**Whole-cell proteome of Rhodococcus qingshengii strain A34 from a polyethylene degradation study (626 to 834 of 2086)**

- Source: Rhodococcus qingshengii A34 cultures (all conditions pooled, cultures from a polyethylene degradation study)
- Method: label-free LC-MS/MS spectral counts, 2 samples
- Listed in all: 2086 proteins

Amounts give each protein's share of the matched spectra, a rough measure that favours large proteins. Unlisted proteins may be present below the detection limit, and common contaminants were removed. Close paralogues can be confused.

hypothetical protein (1661425.20.peg.3036): 0.042%; Plasmid partitioning protein ParA (1661425.20.peg.6547): 0.042%; Recombination protein RecR (1661425.20.peg.1757): 0.042%; O-methyltransferase Rv1220c (1661425.20.peg.6004): 0.042%; Urease beta subunit (EC 3.5.1.5) (1661425.20.peg.187): 0.042%; Succinate-semialdehyde dehydrogenase (1661425.20.peg.3474): 0.042%; cyclase/dehydrase (1661425.20.peg.2260): 0.042%; Similar to citrate lyase beta chain, 3 (1661425.20.peg.1480): 0.042%; Efflux ABC transporter, ATP-binding protein (1661425.20.peg.2438): 0.042%; UDP-glucose 4-epimerase (EC 5.1.3.2) (1661425.20.peg.7096): 0.042%; Glutamyl-tRNA reductase (EC 1.2.1.70) (1661425.20.peg.5623): 0.042%; hypothetical protein (1661425.20.peg.6690): 0.042%; UDP-N-acetylmuramoyl-tripeptide--D-alanyl-D-alanine ligase (EC 6.3.2.10) (1661425.20.peg.6085): 0.042%; Long-chain-fatty-acid--CoA ligase (EC 6.2.1.3) (1661425.20.peg.3459): 0.042%; Propionyl-CoA carboxylase beta chain (EC 6.4.1.3) (1661425.20.peg.5721): 0.042%; dTDP-glucose 4,6-dehydratase (EC 4.2.1.46) (1661425.20.peg.1931): 0.042%.
Adenylosuccinate synthetase (EC 6.3.4.4) (1661425.20.peg.4386): 0.042%; Universal stress protein family (1661425.20.peg.220): 0.042%; Enoyl-[acyl-carrier-protein] reductase (1661425.20.peg.2576): 0.042%; 3-hydroxybutyryl-CoA dehydrogenase (EC 1.1.1.157) (1661425.20.peg.22): 0.042%; 1661425.20.peg.4501: 0.041%; RNA polymerase sigma factor SigB (1661425.20.peg.2335): 0.04%; Diaminopimelate epimerase (EC 5.1.1.7) (1661425.20.peg.2296): 0.04%; hypothetical protein (1661425.20.peg.3253): 0.04%; Putative hydrolase in cluster with formaldehyde/S-nitrosomycothiol reductase MscR (1661425.20.peg.3742): 0.04%; Putative oxidoreductase (1661425.20.peg.4512): 0.04%; 1661425.20.peg.4740: 0.04%; hypothetical protein (1661425.20.peg.2261): 0.04%; Uncharacterized protein SCO1601 (1661425.20.peg.4684): 0.04%; Phosphotransferase system, phosphocarrier protein HPr (1661425.20.peg.2300): 0.04%; Hydroxyethylthiazole kinase (EC 2.7.1.50) (1661425.20.peg.5686): 0.04%; FIG00997866: hypothetical protein (1661425.20.peg.1432): 0.04%.
Queuine tRNA-ribosyltransferase (EC 2.4.2.29) (1661425.20.peg.1806): 0.04%; XRE family transcriptional regulator (1661425.20.peg.6218): 0.04%; Methionine aminopeptidase (EC 3.4.11.18) (1661425.20.peg.1522): 0.04%; FIG006762: Phosphoglycerate mutase family (1661425.20.peg.5705): 0.04%; Short-chain dehydrogenase/reductase SDR? (1661425.20.peg.2229): 0.04%; Hydroxymethylpyrimidine phosphate kinase ThiD (EC 2.7.4.7) (1661425.20.peg.6554): 0.04%; tRNA pseudouridine(38-40) synthase (EC 5.4.99.12) (1661425.20.peg.883): 0.04%; Cytidylate kinase (EC 2.7.4.25) (1661425.20.peg.2765): 0.04%; 1-phosphofructokinase (EC 2.7.1.56) (1661425.20.peg.2302): 0.04%; Amidophosphoribosyltransferase (EC 2.4.2.14) (1661425.20.peg.159): 0.04%; SAM-dependent methyltransferase (1661425.20.peg.1370): 0.04%; Universal stress protein family (1661425.20.peg.522): 0.04%; Threonine dehydratase biosynthetic (EC 4.3.1.19) (1661425.20.peg.6115): 0.04%; Anthranilate phosphoribosyltransferase (EC 2.4.2.18) (1661425.20.peg.6048): 0.04%; Uroporphyrinogen III decarboxylase (EC 4.1.1.37) (1661425.20.peg.2378): 0.04%; Potassium channel protein (1661425.20.peg.1202): 0.04%.
N-succinyl-L,L-diaminopimelate aminotransferase (EC 2.6.1.17), type 2 (1661425.20.peg.828): 0.04%; Cytochrome c oxidase polypeptide I (EC 1.9.3.1) (1661425.20.peg.1354): 0.04%; Protease II (EC 3.4.21.83) (1661425.20.peg.2974): 0.04%; 1661425.20.peg.1815: 0.039%, detected in 1 of 2; Polyhydroxyalkanoic acid synthase / Acyl-CoA synthase (1661425.20.peg.4704): 0.039%; 1661425.20.peg.6020: 0.039%, detected in 1 of 2; Nodulation protein N-related dehydratase (1661425.20.peg.3765): 0.039%; Ribonucleotide reductase transcriptional regulator NrdR (1661425.20.peg.2309): 0.038%; Precorrin-2 oxidase (EC 1.3.1.76) @ Sirohydrochlorin ferrochelatase activity of CysG (EC 4.99.1.4) / Uroporphyrinogen-III methyltransferase (EC 2.1.1.107) (1661425.20.peg.1539): 0.038%; Transcriptional regulator, AcrR family (1661425.20.peg.3524): 0.038%; Metal-dependent hydrolases of the beta-lactamase superfamily III (1661425.20.peg.4726): 0.038%; LSU ribosomal protein L28p @ LSU ribosomal protein L28p, zinc-dependent (1661425.20.peg.1421): 0.038%; UDP-N-acetylmuramate--L-alanine ligase (EC 6.3.2.8) (1661425.20.peg.6090): 0.038%; Transcriptional regulator, AcrR family (1661425.20.peg.211): 0.038%; Peptide-methionine (S)-S-oxide reductase MsrA (EC 1.8.4.11) (1661425.20.peg.6907): 0.038%; hypothetical protein (1661425.20.peg.6849): 0.038%.
Transcriptional regulator MSMEG_0538, MarR family (1661425.20.peg.443): 0.038%; Dihydropteroate synthase (EC 2.5.1.15) (1661425.20.peg.4914): 0.038%; (3R)-hydroxyacyl-ACP dehydratase subunit HadA (1661425.20.peg.5024): 0.038%; Precorrin-8X methylmutase (EC 5.4.99.61) (1661425.20.peg.2655): 0.038%; hypothetical protein (1661425.20.peg.4351): 0.038%; Protein translocase subunit SecD (1661425.20.peg.2423): 0.038%; Sulfate and thiosulfate binding protein CysP (1661425.20.peg.5806): 0.038%; Molybdopterin synthase catalytic subunit MoaE (EC 2.8.1.12) (1661425.20.peg.1332): 0.038%; Tryptophan synthase alpha chain (EC 4.2.1.20) (1661425.20.peg.4641): 0.038%; Glycogen phosphorylase (EC 2.4.1.1) (1661425.20.peg.4718): 0.038%; Acryloyl-CoA reductase AcuI/YhdH (EC 1.3.1.84) (1661425.20.peg.3426): 0.038%; Acetolactate synthase small subunit (EC 2.2.1.6) (1661425.20.peg.1397): 0.038%; hypothetical protein (1661425.20.peg.5383): 0.038%; Acetyl-CoA synthetase (EC 6.2.1.1) (1661425.20.peg.1651): 0.038%; Proline dehydrogenase (EC 1.5.5.2) (1661425.20.peg.2084): 0.038%; Bifunctional beta-1,5/1,6-galactofuranosyltransferase GlfT2 in cell wall galactan polymerization (EC 2.4.1.288) (1661425.20.peg.1966): 0.038%.
Putative helicase (1661425.20.peg.4676): 0.038%; Acyl-CoA dehydrogenase (EC 1.3.8.1), Mycobacterial subgroup FadE5 (1661425.20.peg.2881): 0.037%; Thioredoxin reductase (EC 1.8.1.9) (1661425.20.peg.2188): 0.037%, detected in 1 of 2; Phosphatidylinositol alpha-mannosyltransferase (EC 2.4.1.57) (1661425.20.peg.6055): 0.037%; hypothetical protein (1661425.20.peg.6103): 0.037%; 4Fe-4S ferredoxin, iron-sulfur binding (1661425.20.peg.827): 0.037%; Imidazolonepropionase (EC 3.5.2.7) (1661425.20.peg.3376): 0.037%; Uncharacterized protein YfgD, not an arsenate reductase (1661425.20.peg.622): 0.037%; Efflux ABC transporter, ATP-binding protein (1661425.20.peg.431): 0.037%; Oxidoreductase, aldo/keto reductase family (1661425.20.peg.3290): 0.037%; N-carbamoylputrescine amidase (EC 3.5.1.53) @ Aliphatic amidase AmiE (EC 3.5.1.4) (1661425.20.peg.578): 0.037%; hypothetical protein (1661425.20.peg.913): 0.037%; formyltransferase (1661425.20.peg.3033): 0.037%; Enoyl-CoA hydratase (EC 4.2.1.17) (1661425.20.peg.1420): 0.037%; hypothetical protein (1661425.20.peg.2359): 0.037%; hypothetical protein (1661425.20.peg.6): 0.037%.
ParA-like protein (1661425.20.peg.6318): 0.036%; Agmatine deiminase (EC 3.5.3.12) (1661425.20.peg.577): 0.036%; Porphobilinogen deaminase (EC 2.5.1.61) (1661425.20.peg.5624): 0.036%; ABC transporter, ATP-binding protein (cluster 5, nickel/peptides/opines) (1661425.20.peg.3068): 0.036%; Nitrogen regulatory protein P-II (1661425.20.peg.1438): 0.036%; Acyl-CoA:1-acyl-sn-glycerol-3-phosphate acyltransferase (EC 2.3.1.51) (1661425.20.peg.6062): 0.036%; Probable (3R)-hydroxyacyl-CoA dehydratase HtdX (1661425.20.peg.2892): 0.036%; Isochorismatase (EC 3.3.2.1) of siderophore biosynthesis (1661425.20.peg.1625): 0.036%; Ubiquinol-cytochrome C reductase, diheme cytochrome cc subunit (1661425.20.peg.6045): 0.036%; N-acetylglucosaminyl-diphospho-decaprenol L-rhamnosyltransferase (EC 2.4.1.289) (1661425.20.peg.1128): 0.036%; Oligopeptide ABC transporter, periplasmic oligopeptide-binding protein OppA (TC 3.A.1.5.1) (1661425.20.peg.3065): 0.036%; 3-phosphoshikimate 1-carboxyvinyltransferase (EC 2.5.1.19) (1661425.20.peg.1162): 0.036%; Aerobic cobaltochelatase CobN subunit (EC 6.6.1.2) (1661425.20.peg.2653): 0.036%; hypothetical protein (1661425.20.peg.1912): 0.036%; hypothetical protein (1661425.20.peg.7086): 0.036%, detected in 1 of 2; Polyketide synthase modules and related proteins (1661425.20.peg.1627): 0.035%, detected in 1 of 2.
Transcriptional regulator, MecI family (1661425.20.peg.2607): 0.035%; Type I antifreeze protein (1661425.20.peg.603): 0.035%; Putative protease (1661425.20.peg.4292): 0.035%; Uncharacterized protein Rv3835 (1661425.20.peg.1984): 0.035%; FIG01000992: hypothetical protein (1661425.20.peg.127): 0.035%; Alanine racemase (EC 5.1.1.1) (1661425.20.peg.905): 0.035%; Putative esterase (1661425.20.peg.6608): 0.035%; Transcriptional regulator, MerR family (1661425.20.peg.3201): 0.035%; NAD-dependent epimerase/dehydratase family protein (1661425.20.peg.3730): 0.035%; YdfG-like protein (1661425.20.peg.5586): 0.035%; Glutamate 5-kinase (EC 2.7.2.11) / RNA-binding C-terminal domain PUA (1661425.20.peg.4847): 0.035%; Serine protease HtrA (DegP protein) (1661425.20.peg.6001): 0.035%; Superoxide dismutase (1661425.20.peg.6561): 0.035%; N(6)-L-threonylcarbamoyladenine synthase (EC 2.3.1.234) (1661425.20.peg.910): 0.035%; RNA polymerase sigma factor RpoD (1661425.20.peg.2347): 0.034%; Acyl-CoA dehydrogenase (EC 1.3.8.1), Mycobacterial subgroup FadE24 (1661425.20.peg.1225): 0.034%.
ABC transporter, ATP-binding protein (cluster 1, maltose/g3p/polyamine/iron) (1661425.20.peg.5472): 0.034%; Histidinol-phosphate aminotransferase (EC 2.6.1.9) (1661425.20.peg.4521): 0.034%; Methylmalonyl-CoA mutase large subunit, MutB (EC 5.4.99.2) (1661425.20.peg.2591): 0.034%; Indolepyruvate ferredoxin oxidoreductase, alpha and beta subunits (1661425.20.peg.259): 0.034%; UDP-glucose 6-dehydrogenase (EC 1.1.1.22) (1661425.20.peg.6930): 0.034%; Acyl-CoA:1-acyl-sn-glycerol-3-phosphate acyltransferase (EC 2.3.1.51) (1661425.20.peg.1978): 0.034%, detected in 1 of 2; Nitrilotriacetate monooxygenase component B (EC 1.14.13.-) (1661425.20.peg.5865): 0.033%; Serine acetyltransferase (EC 2.3.1.30) (1661425.20.peg.2919): 0.033%; hypothetical protein (1661425.20.peg.5912): 0.033%; Aliphatic amidase AmiE (EC 3.5.1.4) (1661425.20.peg.6154): 0.033%; 3-oxoacyl-[acyl-carrier protein] reductase (EC 1.1.1.100), FadG (1661425.20.peg.5382): 0.033%; hypothetical protein (1661425.20.peg.2357): 0.033%; hypothetical protein (1661425.20.peg.6672): 0.033%; Transcriptional regulator, GntR family (1661425.20.peg.3749): 0.033%; hypothetical protein (1661425.20.peg.6505): 0.033%; putative lyase (1661425.20.peg.59): 0.033%.
3-hydroxyacyl-CoA dehydrogenase (1661425.20.peg.3913): 0.033%; Probable peptidyl-prolyl cis-trans isomerase B (EC 5.2.1.8) (PPIase B) (Rotamase B) (1661425.20.peg.2428): 0.033%; Zinc uptake regulation protein Zur (1661425.20.peg.5759): 0.033%; Succinyl-CoA:3-ketoacid-coenzyme A transferase subunit B (EC 2.8.3.5) (1661425.20.peg.4129): 0.033%; Transcriptional regulator, GntR family (1661425.20.peg.3930): 0.033%; (3R)-hydroxyacyl-ACP dehydratase subunit HadB (1661425.20.peg.5025): 0.033%; hypothetical protein (1661425.20.peg.5345): 0.033%; hypothetical protein (1661425.20.peg.4248): 0.033%; 1661425.20.peg.174: 0.033%; Acyl-CoA dehydrogenase (1661425.20.peg.5488): 0.033%; hypothetical protein (1661425.20.peg.162): 0.033%; hypothetical protein (1661425.20.peg.1803): 0.033%; N-succinyl-L,L-diaminopimelate desuccinylase (EC 3.5.1.18) (1661425.20.peg.6016): 0.033%; oxidoreductase of aldo/keto reductase family, subgroup 1 (1661425.20.peg.440): 0.033%; Efflux ABC transporter, ATP-binding protein (1661425.20.peg.841): 0.033%; Beta-lactamase class A-like and penicillin binding proteins (PBPs) superfamily (1661425.20.peg.3006): 0.033%.
Cysteine desulfurase (EC 2.8.1.7) (1661425.20.peg.1918): 0.033%; Glutamine synthetase type I (EC 6.3.1.2) (1661425.20.peg.5695): 0.032%; N-acetylornithine aminotransferase (EC 2.6.1.11) (1661425.20.peg.4699): 0.032%; Glucose-6-phosphate isomerase (EC 5.3.1.9) (1661425.20.peg.557): 0.032%; DNA repair protein RecN (1661425.20.peg.2775): 0.032%; Glucose-6-phosphate 1-dehydrogenase (EC 1.1.1.49) (1661425.20.peg.2543): 0.032%; DNA polymerase III alpha subunit (EC 2.7.7.7) (1661425.20.peg.6111): 0.032%; 1,2-phenylacetyl-CoA epoxidase, subunit B (EC 1.14.13.149) (1661425.20.peg.3823): 0.031%; hypothetical protein (1661425.20.peg.3719): 0.031%; UDP-galactose-lipid carrier transferase (EC 2.-.-.-) (1661425.20.peg.5566): 0.031%; ESX-1 secreted protein regulator EspR (1661425.20.peg.554): 0.031%; O-succinylbenzoic acid--CoA ligase (EC 6.2.1.26) (1661425.20.peg.4998): 0.031%; Possible mutator protein MutT3 (7,8-dihydro-8-oxoguanine-triphosphatase) (1661425.20.peg.4441): 0.031%; Monoglyceride lipase (EC 3.1.1.23) (1661425.20.peg.3577): 0.031%; Transcriptional regulator, AsnC family (1661425.20.peg.6272): 0.031%; 3-oxoacyl-[acyl-carrier protein] reductase (EC 1.1.1.100), FadG (1661425.20.peg.2575): 0.031%.
hypothetical protein (1661425.20.peg.4188): 0.031%; hypothetical protein (1661425.20.peg.6920): 0.031%; Pyridoxal 5'-phosphate synthase (glutamine hydrolyzing), glutaminase subunit (EC 4.3.3.6) (1661425.20.peg.2410): 0.031%; hypothetical protein (1661425.20.peg.2132): 0.031%; 3'-to-5' oligoribonuclease (orn) (1661425.20.peg.4744): 0.031%; hypothetical protein (1661425.20.peg.7254): 0.031%; 3-isopropylmalate dehydratase small subunit (EC 4.2.1.33) (1661425.20.peg.1408): 0.031%; Phosphoglycerate mutase family protein (1661425.20.peg.1990): 0.031%; hypothetical protein (1661425.20.peg.5581): 0.031%; ATP-dependent RNA helicase (1661425.20.peg.1331): 0.031%; Nicotinate-nucleotide--dimethylbenzimidazole phosphoribosyltransferase (EC 2.4.2.21) (1661425.20.peg.6031): 0.031%; hypothetical protein (1661425.20.peg.768): 0.031%; hypothetical protein (1661425.20.peg.3645): 0.031%; Phosphate regulon transcriptional regulatory protein PhoB (SphR) (1661425.20.peg.5603): 0.031%; Transcriptional regulator, AcrR family (1661425.20.peg.2667): 0.031%; 3-hydroxybutyryl-CoA dehydrogenase (EC 1.1.1.157) (1661425.20.peg.3826): 0.031%.
Heteromeric decaprenylphosphoryl-beta-D-ribose 2'-epimerase (EC 1.1.1.333) subunit DprE2 (1661425.20.peg.1942): 0.031%; 2-hydroxyhepta-2,4-diene-1,7-dioate isomerase (EC 5.3.3.-) / 5-carboxymethyl-2-oxo-hex-3- ene-1,7-dioate decarboxylase (EC 4.1.1.68) (1661425.20.peg.1401): 0.031%; Two-component transcriptional response regulator, NarL/FixJ family (1661425.20.peg.1122): 0.031%; hypothetical protein (1661425.20.peg.5918): 0.031%; FIG01269488: protein, clustered with ribosomal protein L32p (1661425.20.peg.1428): 0.031%; SSU rRNA (adenine(1518)-N(6)/adenine(1519)-N(6))-dimethyltransferase (EC 2.1.1.182) (1661425.20.peg.638): 0.031%; Murein endolytic transglycosylase MltG (1661425.20.peg.2484): 0.031%; putative lipoprotein (1661425.20.peg.2720): 0.031%; Magnesium chelatase, subunit ChlI (EC 6.6.1.1) (1661425.20.peg.575): 0.031%; Malate dehydrogenase (EC 1.1.1.37) (1661425.20.peg.2433): 0.031%; Pyruvate dehydrogenase (quinone) (EC 1.2.5.1) (1661425.20.peg.6114): 0.031%; Integral membrane protein (1661425.20.peg.1833): 0.03%; ATP-dependent DNA helicase UvrD/PcrA (EC 3.6.4.12) (1661425.20.peg.560): 0.03%; 1661425.20.peg.1977: 0.03%, detected in 1 of 2; hypothetical protein (1661425.20.peg.2323): 0.03%; hypothetical protein (1661425.20.peg.2578): 0.03%.
Crossover junction endodeoxyribonuclease RuvC (EC 3.1.22.4) (1661425.20.peg.2418): 0.03%.